## Homo sapiens E7EVH7 (Kinesin light chain)

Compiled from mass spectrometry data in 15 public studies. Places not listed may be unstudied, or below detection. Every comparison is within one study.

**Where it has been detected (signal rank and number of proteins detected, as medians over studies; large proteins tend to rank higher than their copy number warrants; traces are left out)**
• foreskin fibroblasts  no. 210 of 7200 (1 study)
• embryoid bodies  no. 360 of 7200 (1 study)
• MEL202 R625G-DEG cells  no. 550 of 7900 (1 study)
• MAST109 cells  no. 600 of 8700 (1 study)
• coronary artery smooth muscle cells  no. 400 of 3800 (1 study)
• Mast97 cells  no. 640 of 8700 (1 study)
• KCNR cells  no. 680 of 8700 (1 study)
• Kasumi-1 cells  no. 490 of 4200 (1 study)
• K029A cells  no. 1200 of 6600 (1 study)
• craniopharyngioma  no. 1300 of 5300 (1 study)
• hTERT-BJ-5ta fibroblasts  no. 940 of 2300 (1 study)
• LNCaP-abl cells  no. 900 of 1900 (1 study)
• SEM cells  no. 1900 of 8100 (1 study)
• Ramos cells  no. 2300 of 6800 (1 study)
• pancreatic islets  no. 2200 of 4700 (1 study)

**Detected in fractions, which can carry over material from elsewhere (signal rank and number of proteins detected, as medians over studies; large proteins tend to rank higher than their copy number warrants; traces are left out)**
• fetal cortex cerebroids, soluble ECM fraction  no. 130 of 2800 (1 study)
• fetal cortex cerebroids, cellular CHAPS-soluble fraction  no. 280 of 2700 (1 study)
• fetal cortex cerebroids, insoluble extracellular matrix fraction  no. 330 of 2500 (1 study)

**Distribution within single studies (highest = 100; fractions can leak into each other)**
• foreskin fibroblasts 100, embryoid bodies 64, induced pluripotent stem cells 50

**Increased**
• day 4 vs day 0 of neuronal differentiation — H9 human embryonic stem cells differentiating into induced neurons by NGN2 induction — 1.3x (n=2)
• day 6 vs day 0 of neuronal differentiation — H9 human embryonic stem cells differentiating into induced neurons by NGN2 induction — 1.7x (n=2)
• day 8 vs day 0 of neuronal differentiation — H9 human embryonic stem cells differentiating into induced neurons by NGN2 induction — 2.1x (n=2)
• day 10 vs day 0 of neuronal differentiation — H9 human embryonic stem cells differentiating into induced neurons by NGN2 induction — 2.8x (n=2)
• day 12 vs day 0 of neuronal differentiation — H9 human embryonic stem cells differentiating into induced neurons by NGN2 induction — 3.3x (n=2)

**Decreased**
• YRDC knockdown vs control knockdown, both in high threonine medium — human GSC456 glioblastoma stem cells — 1.3x (n=4)

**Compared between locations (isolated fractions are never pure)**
• fibroblasts vs iPSCs — Homo sapiens — 2x higher (n=3)